**Xenopus laevis Leukotriene A-4 hydrolase (lta4h.L) [Q6IP81]**

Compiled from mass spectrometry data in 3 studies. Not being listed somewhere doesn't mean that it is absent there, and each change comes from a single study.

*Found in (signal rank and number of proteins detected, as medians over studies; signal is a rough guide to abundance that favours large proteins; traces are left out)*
oocytes [no. 230 of 5100 (1 study)]
animal cap blastomeres [no. 170 of 740 (1 study)]
D11 blastomere [no. 270 of 430 (1 study)]

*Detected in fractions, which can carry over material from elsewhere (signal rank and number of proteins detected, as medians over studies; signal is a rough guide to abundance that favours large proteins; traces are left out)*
D11 blastomere, aspirated subcellular portion [no. 200 of 1200 (1 study)]